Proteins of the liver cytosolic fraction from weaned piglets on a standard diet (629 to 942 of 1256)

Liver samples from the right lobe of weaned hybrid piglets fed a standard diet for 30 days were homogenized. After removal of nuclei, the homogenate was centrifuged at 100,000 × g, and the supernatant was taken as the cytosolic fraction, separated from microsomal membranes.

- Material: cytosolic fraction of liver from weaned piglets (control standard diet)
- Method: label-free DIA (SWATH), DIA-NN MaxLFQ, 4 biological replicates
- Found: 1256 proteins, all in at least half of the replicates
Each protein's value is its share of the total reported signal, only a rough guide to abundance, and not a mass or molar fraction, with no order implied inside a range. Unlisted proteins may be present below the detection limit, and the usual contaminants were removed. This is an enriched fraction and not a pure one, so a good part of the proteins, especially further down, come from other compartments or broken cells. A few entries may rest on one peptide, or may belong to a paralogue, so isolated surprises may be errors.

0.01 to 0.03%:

| gene | protein name |
| --- | --- |
| A1BG |  |
| AARSD1 |  |
| ABCE1 |  |
| ACACA |  |
| ACAD10 |  |
| ACADVL |  |
| ACTR2 |  |
| ADI1 |  |
| ADPRS |  |
| AGMAT |  |
| AIMP1 |  |
| AIP |  |
| AK1 |  |
| AKR1B1 |  |
| ALDOC |  |
| AMT |  |
| ANKFY1 |  |
| ANP32A |  |
| ANXA4 |  |
| AP1B1 |  |
| API5 |  |
| ARF6 |  |
| ARFGAP3 |  |
| ARL3 |  |
| ARPC1A |  |
| ARPC3 |  |
| ASMTL |  |
| ASPSCR1 |  |
| ASRGL1 |  |
| ATP2A2 |  |
| ATP6V1A |  |
| ATP6V1E1 |  |
| BAG3 |  |
| BPHL |  |
| C10H9orf64 |  |
| C9H11orf54 |  |
| CALU |  |
| CAPNS1 |  |
| CARS1 |  |
| CAST |  |
| CBX3 |  |
| CCAR2 |  |
| CCS |  |
| CCT5 |  |
| CDH1 |  |
| CES3 |  |
| CFB |  |
| CFL2 |  |
| CHCHD2 |  |
| CHRNE |  |
| CKB |  |
| CLIC1 |  |
| CMAS |  |
| CMPK2 |  |
| CNN3 |  |
| CNPY2 |  |
| COBLL1 |  |
| COL14A1 |  |
| COPB2 |  |
| COPS2 |  |
| COPS4 |  |
| COPS8 |  |
| COPZ1 |  |
| COQ3 |  |
| COTL1 |  |
| CPPED1 |  |
| CRK |  |
| CRP |  |
| CSE1L |  |
| CSRP1 |  |
| CSTB |  |
| CTBP1 |  |
| CTSZ |  |
| CTTN |  |
| CYB5A |  |
| CYRIB |  |
| DAG1 |  |
| DCPS |  |
| DCTN2 |  |
| DDX39B |  |
| DERA |  |
| DHRS4 |  |
| DIABLO |  |
| DPP7 |  |
| DTD2 |  |
| DYNC1H1 |  |
| ECH1 |  |
| ECI2 |  |
| EHD3 |  |
| EIF2S1 |  |
| EIF4B |  |
| EIF4G2 |  |
| EIF5 |  |
| EIF5A |  |
| ELAVL1 |  |
| EPB41L4B |  |
| ERP44 |  |
| ETNPPL |  |
| F2 |  |
| FADD |  |
| FBP2 |  |
| FDX1 |  |
| FERMT2 |  |
| FKBP5 |  |
| FMO1 |  |
| FUBP1 |  |
| FUCA1 |  |
| FUS |  |
| G3BP1 |  |
| G3BP2 |  |
| G6PD |  |
| GAA |  |
| GART |  |
| GCK |  |
| GCSH |  |
| GDI1 |  |
| GFUS |  |
| GLB1 |  |
| GLDC |  |
| GLOD5 |  |
| GLRX3 |  |
| GLYCTK |  |
| GMFB |  |
| GMPR2 |  |
| GMPS |  |
| GNMT |  |
| GNS |  |
| GPHN |  |
| GRPEL1 |  |
| GSTA4 |  |
| HACL1 |  |
| HADHA |  |
| HAGH |  |
| HAL |  |
| HARS1 |  |
| HIBCH |  |
| HMGB1 |  |
| HNMT |  |
| HNRNPA3 |  |
| HNRNPC |  |
| HNRNPUL2 |  |
| HOGA1 |  |
| HSD17B6 |  |
| HSPG2 |  |
| HYOU1 |  |
| IAH1 |  |
| IDO2 |  |
| IFI30 |  |
| IGHM |  |
| ILF3 |  |
| IMPA1 |  |
| IPO5 |  |
| ISG15 |  |
| ISOC2 |  |
| ITIH2 |  |
| ITIH4 |  |
| ITPA |  |
| JPT2 |  |
| KNG1 |  |
| KRT18 |  |
| LANCL2 |  |
| LHPP |  |
| LOC100622780 | Lamina-associated polypeptide 2, isoforms beta/gamma |
| LOC100736962 | Carboxylic ester hydrolase |
| LOC110260088 | Eukaryotic translation initiation factor 3 subunit C |
| LOC396685 | Serpin A3-8 |
| LONP1 |  |
| LSM3 |  |
| LSM8 |  |
| LSS |  |
| LZIC |  |
| MACROD1 |  |
| MAP2K2 |  |
| MAPK1 |  |
| MARS1 |  |
| MATR3 |  |
| MCCC1 |  |
| ME1 |  |
| MGAT3 |  |
| MMUT |  |
| MOV10 |  |
| MTDH |  |
| MYDGF |  |
| MYEF2 |  |
| MYLK |  |
| NAMPT |  |
| NIPSNAP1 |  |
| NUDC |  |
| OACYL |  |
| OAS1 |  |
| OLA1 |  |
| OSGEP |  |
| PAAF1 |  |
| PABPC4 |  |
| PAFAH1B1 |  |
| PAFAH1B2 |  |
| PARVA |  |
| PCNA |  |
| PCYT2 |  |
| PDCD6IP |  |
| PDHB |  |
| PDZK1 |  |
| PEX19 |  |
| PFN2 |  |
| PGM3 |  |
| PGM5 |  |
| PHPT1 |  |
| PHYH |  |
| PITPNB |  |
| PLPBP |  |
| PLS1 |  |
| PMVK |  |
| PPA2 |  |
| PPIB |  |
| PPM1B |  |
| PPP1CA |  |
| PPP2CA |  |
| PRKAR2A |  |
| PRPS2 |  |
| PRPSAP2 |  |
| PSMA2 |  |
| PSMA3 |  |
| PSMB3 |  |
| PSMB7 |  |
| PSMB8 |  |
| PSMC4 |  |
| PSMD1 |  |
| PSMD12 |  |
| PSMD13 |  |
| PSMD2 |  |
| PSMD3 |  |
| PSMD4 |  |
| PSMD6 |  |
| PTGES3 |  |
| PTPA |  |
| PUF60 |  |
| PYCR3 |  |
| PZP |  |
| RAB14 |  |
| RAB18 |  |
| RAB5C |  |
| RAC1 |  |
| RAD23A |  |
| RARS1 |  |
| RBBP9 |  |
| REEP6 |  |
| RENBP |  |
| RIDA |  |
| RIGI |  |
| RNPEP |  |
| RPE |  |
| RPS12 |  |
| RPS28 |  |
| RPS6 |  |
| RPSA |  |
| RRBP1 |  |
| SAE1 |  |
| SAMHD1 |  |
| SBF1 |  |
| SCFD1 |  |
| SCPEP1 |  |
| SEC22B |  |
| SEC23A |  |
| SELENOO |  |
| SEPTIN2 |  |
| SEPTIN7 |  |
| SEPTIN9 |  |
| SERPINA1 |  |
| SERPINC1 |  |
| SGTA |  |
| SH3BGRL2 |  |
| SIAE |  |
| SLC27A5 |  |
| SLC9A3R2 |  |
| SNRPD1 |  |
| SOD3 |  |
| SPAST |  |
| SPRYD4 |  |
| SRP68 |  |
| SRSF2 |  |
| STAT1 |  |
| STAT3 |  |
| STBD1 |  |
| STIM1 |  |
| STMN1 |  |
| STRBP |  |
| SUB1 |  |
| TAGLN |  |
| TGM2 |  |
| THNSL1 |  |
| THOP1 |  |
| THRAP3 |  |
| TMOD3 |  |
| TPM1 |  |
| TPRKB |  |
| TSN |  |
| TTC6 |  |
| TTLL12 |  |
| TUFM |  |
| TWF1 |  |
| TXNDC12 |  |
| UAP1 |  |
| UAP1L1 |  |
| UBE2L3 |  |
| UBE2M |  |
| UBE2V1 |  |
| UBE3A |  |
| VIM |  |
| WARS1 |  |
| WDR77 |  |
| XPO1 |  |
| XPO5 |  |
| XPO7 |  |
| ZYX |  |